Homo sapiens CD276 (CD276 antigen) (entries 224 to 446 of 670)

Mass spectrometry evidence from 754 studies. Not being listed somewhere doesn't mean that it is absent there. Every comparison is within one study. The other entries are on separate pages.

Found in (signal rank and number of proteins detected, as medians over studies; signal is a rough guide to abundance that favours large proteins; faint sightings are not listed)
  cerebral organoids | rank 2700 of 6100 (7 studies, 1100 to 3300)
  colorectal tumor | rank 3500 of 10000 (1 study)
  MRC-5 cells | rank 2700 of 5900 (1 study)
  fibroblasts (Homo sapiens with Human betaherpesvirus 5) | rank 2900 of 6900 (1 study)
  T47D cells | rank 2900 of 6900 (1 study)
  HMEC-1 cells | rank 2100 of 3300 (1 study)
  SNU-387 cells | rank 2800 of 6300 (2 studies, 2600 to 3100)
  MDA-MB-231 cells | rank 2900 of 6400 (10 studies, middle half 2600 to 3300)
  pleura | rank 2700 of 5500 (1 study)
  urinary bladder | rank 2400 of 4600 (1 study)
  T-REx-293 cells | rank 3400 of 8900 (1 study)
  NCI-H292 cells | rank 2800 of 6000 (1 study)
  prostate cancer cells | rank 3300 of 8400 (2 studies, 2300 to 4300)
  HK-2 cells (Homo sapiens with Severe acute respiratory syndrome coronavirus 2) | rank 2400 of 4300 (1 study)
  embryonic stem cells | rank 3100 of 7200 (5 studies, 2300 to 3900)
  A549-ACE2 cells (Homo sapiens with Severe acute respiratory syndrome-related coronavirus) | rank 2500 of 4800 (1 study)
  MelJuSo cells | rank 3000 of 6700 (1 study)
  choroid plexus organoids | rank 2900 of 6300 (1 study)
  gastric cancer cell lines | rank 3100 of 7500 (1 study)
  giant cell tumor of bone cells | rank 3100 of 7000 (1 study)
  SK-OV-3 cells | rank 2100 of 3300 (2 studies, 1100 to 3000)
  BT-474 cells | rank 3300 of 8000 (2 studies, 3100 to 3400)
  pancreatic duct-like organoids | rank 2600 of 5200 (2 studies, 1700 to 3500)
  Huh7 cells (Homo sapiens with SARS coronavirus) | rank 2900 of 6500 (1 study)
  iPSC-derived cardiomyocytes | rank 2900 of 6200 (5 studies, 500 to 3900)
  tumor | rank 2900 of 6200 (1 study)
  SCC61 cells | rank 2100 of 3300 (1 study)
  thoracic aorta | rank 3000 of 6800 (1 study)
  HFF-1 cells (Homo sapiens with Human betaherpesvirus 5) | rank 2600 of 5100 (1 study)
  THP-1 macrophages (Homo sapiens with Vaccinia virus) | rank 3100 of 7200 (1 study)
  HPNE cells | rank 2600 of 4900 (1 study)
  hepatocytes | rank 2700 of 5200 (2 studies, 2400 to 2900)
  LUHMES cells | rank 2500 of 4700 (2 studies, 1800 to 3200)
  midbrain organoids | rank 2400 of 4400 (2 studies, 1500 to 3400)
  frontal lobe | rank 2000 of 3000 (1 study)
  Caco-2 cells (Homo sapiens with Severe acute respiratory syndrome coronavirus 2) | rank 2600 of 4900 (3 studies, 1900 to 3100)
  HFFF2 cells | rank 3100 of 6700 (1 study)
  AC16 cells | rank 3000 of 6500 (2 studies, 2900 to 3100)
  HCT116 cells | rank 3000 of 6300 (15 studies, middle half 2500 to 4300)
  RD cells | rank 3300 of 7700 (2 studies, 2800 to 3900)
  MIA PaCa-2 cells | rank 3000 of 6100 (3 studies, 2000 to 3400)
  diffuse intrinsic pontine glioma cells | rank 2300 of 3800 (1 study)
  jejunal mucosa | rank 3100 of 6400 (1 study)
  SK-N-BE(2) cells (Homo sapiens with Human alphaherpesvirus 3) | rank 2900 of 5600 (1 study)
  umbilical vein endothelial cells | rank 3000 of 5900 (2 studies, 2700 to 3300)
  neuroblastoma cells | rank 2400 of 3800 (1 study)
  craniopharyngioma | rank 2800 of 5300 (1 study)
  ovarian tumor | rank 3300 of 7300 (3 studies, 2300 to 3900)
  Caki-2 cells | rank 2200 of 3300 (1 study)
  high-grade glioma | rank 2600 of 4600 (1 study)
  SH-SY5Y cells | rank 3400 of 7500 (12 studies, middle half 2400 to 4200)
  olfactory mucosa | rank 2300 of 3300 (1 study)
  A673 cells | rank 3000 of 5900 (2 studies, 2900 to 3200)
  bone marrow mesenchymal stem cells | rank 2900 of 5500 (2 studies, 2100 to 3800)
  metastatic pancreatic ductal adenocarcinoma tumor | rank 3300 of 7000 (1 study)
  liver | rank 2800 of 5200 (6 studies, 1300 to 3200)
  Huh7 cells (Homo sapiens with MERS coronavirus) | rank 3300 of 6900 (1 study)
  LX-2 cells | rank 3400 of 7300 (2 studies, 3300 to 3500)
  RPTEC/TERT1 cells | rank 2500 of 4000 (1 study)
  A375 cells | rank 3100 of 6200 (9 studies, middle half 1700 to 3800)
  RPE1 cells | rank 2800 of 5100 (2 studies, 2500 to 3200)
  embryoid bodies | rank 3400 of 7200 (1 study)
  BJ-5ta cells | rank 3200 of 6400 (1 study)
  LS180 cells | rank 4200 of 11000 (1 study)
  pancreatic tumor | rank 3500 of 7600 (3 studies, 1700 to 3900)
  A1847 cells | rank 2700 of 4400 (1 study)
  right atrial appendage | rank 2500 of 3900 (1 study)
  colorectal cancer organoids | rank 3200 of 6200 (1 study)
  HEK293 Flp-In cells | rank 3700 of 8400 (1 study)
  pericytes (Homo sapiens with Severe acute respiratory syndrome coronavirus 2) | rank 3300 of 6500 (1 study)
  PANC-1 cells | rank 3600 of 7800 (3 studies, 2900 to 4800)
  pancreas | rank 3300 of 6400 (1 study)
  NLF cells | rank 2400 of 3600 (1 study)
  melanoma | rank 3500 of 7300 (3 studies, 2100 to 4500)
  OV81.2 cells | rank 3500 of 7200 (1 study)
  iPSC-derived neuronal cells | rank 3600 of 7600 (1 study)
  anterior lens capsule | rank 3100 of 5500 (1 study)
  primary hepatocytes | rank 3100 of 5400 (2 studies, 2800 to 3300)
  pericytes (Homo sapiens with Human immunodeficiency virus 1 with Severe acute respiratory syndrome coronavirus 2) | rank 3400 of 6500 (1 study)
  hippocampal graft (Homo sapiens with Mus musculus) | rank 3700 of 7600 (1 study)
  fibroblasts (Homo sapiens with Murine respirovirus) | rank 3600 of 7300 (1 study)
  lung | rank 3600 of 7300 (4 studies, 3000 to 4600)
  lung tumor | rank 3200 of 5900 (2 studies, 2000 to 4500)
  medulloblastoma tumor | rank 3900 of 8300 (1 study)
  HT-29 cells | rank 3900 of 8300 (4 studies, 2900 to 4900)
  BT-20 cells | rank 3300 of 6000 (2 studies, 2400 to 4200)
  HBEC3-KT cells | rank 2900 of 4600 (1 study)
  MCF7 and T47D cells | rank 3700 of 7400 (1 study)
  HMC3 cells | rank 3900 of 8100 (2 studies, 3500 to 4200)
  OECM-1 cells | rank 3500 of 6700 (1 study)
  Flp-In T-REx 293 cells | rank 3900 of 8300 (1 study)
  143B cells | rank 2900 of 4500 (1 study)
  Ishikawa cells | rank 3600 of 6800 (1 study)
  OCI-AML3 cells | rank 3100 of 5200 (2 studies, 2600 to 3600)
  LNCaP AI cells | rank 3600 of 6700 (1 study)
  OE33 cells | rank 3200 of 5500 (1 study)
  H441 cells | rank 3800 of 7600 (3 studies, 1700 to 4700)
  carotid atherosclerotic plaque | rank 2900 of 4400 (1 study)
  WM239A cells | rank 3700 of 7200 (1 study)
  brain microvascular endothelial cells | rank 3600 of 6500 (2 studies, 3300 to 3800)
  iPSC-derived neural cells | rank 4000 of 8300 (1 study)
  LS174T cells | rank 3400 of 6000 (1 study)
  Huh1 cells | rank 3400 of 5900 (2 studies, 2200 to 4600)
  skin-derived mast cells | rank 2800 of 4100 (1 study)
  pancreatic cancer cells | rank 3400 of 5900 (2 studies, 1500 to 5300)
  mesenchymal stem cells | rank 3500 of 6300 (3 studies, 1500 to 5100)
  NCI-H660 cells | rank 4400 of 9500 (1 study)
  cervical squamous cell carcinoma cells | rank 3600 of 6300 (1 study)
  HFFF-TERT fibroblasts (Homo sapiens with human cytomegalovirus) | rank 3900 of 7300 (1 study)
  AGS cells | rank 3600 of 6400 (2 studies, 3100 to 4200)
  intestinal epithelial cell monolayers | rank 3300 of 5500 (1 study)
  bronchial epithelial cells | rank 3400 of 5500 (1 study)
  dermal microvascular endothelial cells | rank 3700 of 6500 (1 study)
  A2780 cells | rank 3900 of 7300 (3 studies, 3100 to 4200)
  pluripotent stem cells | rank 3500 of 5600 (1 study)
  A549 cells | rank 4000 of 7500 (12 studies, middle half 3500 to 4700)
  fibroblasts (Homo sapiens with human cytomegalovirus) | rank 3800 of 6600 (1 study)
  pericytes | rank 3800 of 6500 (1 study)
  brain | rank 3700 of 6300 (1 study)
  HFFF-TERT fibroblasts (Homo sapiens with Vaccinia virus) | rank 3900 of 6900 (2 studies, 3500 to 4200)
  A549-ACE2 cells (Homo sapiens with Severe acute respiratory syndrome coronavirus 2) | rank 3400 of 5400 (2 studies, 3100 to 3800)
  A549-ACE2 cells | rank 3500 of 5400 (2 studies, 3100 to 3800)
  bronchial epithelial cells (Homo sapiens with Severe acute respiratory syndrome coronavirus 2) | rank 3500 of 5400 (1 study)
  liver spheroids | rank 3600 of 5900 (1 study)
  GSC456 glioblastoma stem cells | rank 4000 of 7000 (1 study)
  COR-L24 cells | rank 4400 of 8500 (1 study)
  GAMG cells | rank 4000 of 7000 (2 studies, 3700 to 4200)
  1BR3-hTERT cells | rank 4100 of 7400 (1 study)
  D283 Med cells | rank 4700 of 9600 (1 study)
  RKO cells | rank 4100 of 7100 (4 studies, 2900 to 4900)
  cancer-associated fibroblasts | rank 3800 of 6400 (1 study)
  BLM cells | rank 4300 of 7700 (1 study)
  SNU-423 cells | rank 4000 of 6600 (1 study)
  HepG2 cells | rank 4100 of 7200 (13 studies, middle half 3100 to 4400)
  bronchial epithelial cells (Homo sapiens with Severe acute respiratory syndrome-related coronavirus) | rank 3600 of 5400 (1 study)
  SW480 cells | rank 4300 of 7900 (5 studies, 2600 to 6000)
  kidney tubular epithelial cells | rank 4700 of 9200 (1 study)
  Ewing sarcoma cells | rank 4200 of 7300 (1 study)
  MEL202 R625G-DEG cells | rank 4400 of 7900 (1 study)
  NCI-H2030 cells | rank 3900 of 6200 (1 study)
  HFFF2 cells (Homo sapiens with Human betaherpesvirus 5) | rank 4100 of 6800 (1 study)
  DU145 cells | rank 3900 of 6200 (2 studies, 3700 to 4100)
  K029A cells | rank 4000 of 6600 (1 study)
  SKM-1 cells | rank 3900 of 6000 (1 study)
  SCaBER cells | rank 3700 of 5400 (1 study)
  GP2d cells | rank 4000 of 6200 (1 study)
  LM3 cells | rank 3700 of 5300 (1 study)
  left ventricle | rank 4100 of 6700 (2 studies, 3200 to 5000)
  liver metastasis | rank 4300 of 7000 (1 study)
  ovarian clear cell carcinoma cells | rank 4000 of 6100 (1 study)
  Hep3B2.1-7 cells | rank 4200 of 6600 (1 study)
  A549 cells (Homo sapiens with Influenza A virus) | rank 4800 of 8600 (3 studies, 3300 to 5400)
  RCC4 cells | rank 4200 of 6300 (1 study)
  HFFF-TERT fibroblasts (Homo sapiens with Human betaherpesvirus 5) | rank 4200 of 6200 (1 study)
  SW620 cells | rank 4700 of 7900 (1 study)
  MDA-MB-468 cells | rank 5600 of 11000 (1 study)
  patient-derived tumoroids | rank 4400 of 6600 (1 study)
  osteosarcoma cells | rank 4600 of 7100 (1 study)
  LM2 cells | rank 4700 of 7400 (1 study)
  A549-hACE2 cells | rank 4500 of 6700 (1 study)
  SNU-C5 cells | rank 4900 of 8000 (1 study)
  SW1990 cells | rank 4700 of 7000 (1 study)
  A549-hACE2 cells (Homo sapiens with Severe acute respiratory syndrome coronavirus 2) | rank 4600 of 6700 (1 study)
  Flp-In 293 cells | rank 4900 of 7700 (1 study)
  Mast97 cells | rank 5200 of 8700 (1 study)
  iPSC-derived astrocytes (Homo sapiens with JC polyomavirus) | rank 4900 of 7600 (1 study)
  AsPC-1 cells | rank 4600 of 6700 (1 study)
  QBI-293 cells | rank 4700 of 7000 (1 study)
  SNU-C5 cells (Homo sapiens with Escherichia coli) | rank 5500 of 9100 (1 study)
  skin organoid epidermis | rank 4800 of 7100 (1 study)
  pancreatic neuroendocrine neoplasm | rank 4800 of 7000 (1 study)
  MM.1S cells | rank 5000 of 7600 (2 studies, 4700 to 5400)
  renal proximal tubular epithelial cells (Homo sapiens with BK polyomavirus) | rank 5200 of 7500 (1 study)
  renal proximal tubular epithelial cells | rank 5200 of 7500 (1 study)
  colon organoids | rank 5300 of 7500 (1 study)
  cultured cancer cells | rank 5600 of 8300 (1 study)

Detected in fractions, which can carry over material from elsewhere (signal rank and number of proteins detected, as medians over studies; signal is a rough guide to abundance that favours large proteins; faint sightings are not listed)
  T128 cells, cell surface | rank 12 of 2800 (1 study)
  SH-SY5Y cells, cell surface | rank 61 of 2300 (1 study)
  PANC-1 cells, cell surface | rank 60 of 1400 (1 study)
  pancreatic stellate cells, cell surface | rank 69 of 1800 (1 study)
  ARPE-19 cells, early endosomes | rank 92 of 2600 (1 study)
  N/TERT keratinocytes, cell surface | rank 140 of 2800 (1 study)
  HaCaT cells, cell surface | rank 89 of 1100 (1 study)
  MIA PaCa-2 cells, cell surface | rank 99 of 1300 (1 study)
  HFFF-TERT fibroblasts, cell surface | rank 120 of 1900 (2 studies, 110 to 130)
  ARPE-19 cells, extracellular vesicles | rank 120 of 1700 (1 study)
  MCF10A cells, extracellular vesicles | rank 100 of 1000 (1 study)
  THP-1 cells, cell surface | rank 78 of 540 (1 study)
  HF-TERT fibroblasts, cell surface (Homo sapiens with human cytomegalovirus) | rank 160 of 1700 (1 study)
  LAPC-4 cells, extracellular vesicles | rank 360 of 5600 (1 study)
  MM.1S cells, cell surface | rank 270 of 2900 (1 study)
  kidney organoids, cell surface | rank 97 of 350 (1 study)
  OVCAR-8 cells, cell surface | rank 200 of 1300 (1 study)
  ARPE-19 cells, late endosomes | rank 290 of 2400 (1 study)
  trophectoderm stem cells, extracellular vesicles | rank 290 of 2300 (1 study)
  placental mesenchymal stromal cells, extracellular vesicles | rank 180 of 880 (1 study)
  kidney organoids, cellular fraction | rank 420 of 4100 (1 study)
  SK-MEL-147 cells, extracellular vesicles | rank 150 of 500 (1 study)
  HCT116 cells, membranes | rank 410 of 3800 (1 study)
  HEK293T cells, extracellular vesicles | rank 380 of 2300 (4 studies, 340 to 740)
  L363 cells, cell surface | rank 430 of 3000 (1 study)
  MCF-7 cells, extracellular vesicles | rank 390 of 2100 (1 study)
  HepG2 cells, mitochondria | rank 350 of 1700 (1 study)
  MRC-5 cells, membranes | rank 460 of 2800 (1 study)
  glioma cells, extracellular vesicles | rank 280 of 980 (1 study)
  RPMI 8226 cells, cell surface | rank 520 of 3400 (1 study)
  iPSC-derived astrocytes, extracellular vesicles | rank 540 of 3600 (1 study)
  RPE1 cells, DNA-protein cross-links | rank 420 of 2200 (1 study)
  virions (Zaire ebolavirus with Homo sapiens) | rank 520 of 3300 (1 study)
  rhabdomyosarcoma cells, membranes | rank 610 of 4500 (1 study)
  vascular smooth muscle cells, extracellular vesicles | rank 570 of 3900 (1 study)
  COLO 205 cells, extracellular vesicles | rank 450 of 2100 (1 study)
  C91/PL cells, virions (Homo sapiens with Human T-lymphotropic virus 1) | rank 450 of 2100 (1 study)
  EBV B lymphoblastoid cells, cell surface | rank 520 of 2700 (1 study)
  umbilical vein endothelial cells, mitochondria | rank 550 of 2900 (1 study)
  iPSC-derived astrocytes, extracellular vesicles (Homo sapiens with JC polyomavirus) | rank 620 of 3600 (1 study)
  SH-SY5Y cells, extracellular neuromelanin-like granules | rank 450 of 1900 (1 study)
  U2OS cells, mitochondrial membranes | rank 650 of 3600 (1 study)
  ARH-77 cells, cell surface | rank 550 of 2500 (1 study)
  lung adenocarcinoma cell lines, membranes | rank 540 of 2200 (1 study)
  SHEP21N cells, membranes | rank 660 of 3200 (1 study)
  HEK293 cells, mitochondria | rank 840 of 5200 (4 studies, 680 to 1500)
  SH-SY5Y cells, mitochondria | rank 640 of 3000 (1 study)